## Proteins co-purifying with HA-tagged full-length BAHCC1 from human HEK293T cells

BAHCC1 is a large chromatin-associated protein with a BAH (bromo-adjacent homology) domain, and is essential for viability. It was previously reported to act largely as a repressor, but this study proposes that it instead promotes gene expression by antagonizing SIN3A-HDAC1 deacetylation. Human HEK293T cells expressing HA-tagged full-length BAHCC1 were lysed and the tagged protein was captured with anti-HA antibody beads. The captured proteins were compared with the same pull-down from cells carrying an empty vector, so enriched proteins are candidate BAHCC1 interaction partners. SIN3A is the scaffold of a histone deacetylase complex that contains HDAC1.

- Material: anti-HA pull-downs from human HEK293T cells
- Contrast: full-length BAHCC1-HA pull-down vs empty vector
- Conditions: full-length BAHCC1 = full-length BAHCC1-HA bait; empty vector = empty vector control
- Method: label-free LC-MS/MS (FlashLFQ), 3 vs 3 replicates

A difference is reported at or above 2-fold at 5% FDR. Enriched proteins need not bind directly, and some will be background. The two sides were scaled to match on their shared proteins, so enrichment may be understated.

Of 2564 proteins tested, 4 were enriched.

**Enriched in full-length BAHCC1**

| id | name | factor | consistent replicates |
| --- | --- | --- | --- |
| Bahcc1-HA_pLIX_ORF |  | 3.3× | 3/3 |
| CCNA2 | Cyclin-A2 | 2.8× | 3/3 |
| SIN3A | Paired amphipathic helix protein Sin3a | 2.1× | 3/3 |
| SUDS3 | Sin3 histone deacetylase corepressor complex component SDS3 | 2.1× | 3/3 |

Apart from the tagged bait, the enriched proteins include SIN3A and SUDS3 (SDS3), two core components of the SIN3 histone deacetylase complex. Cyclin A2 is also enriched. Because this is an affinity purification, the list reflects what binds the bait in cell lysate and not the composition of whole cells.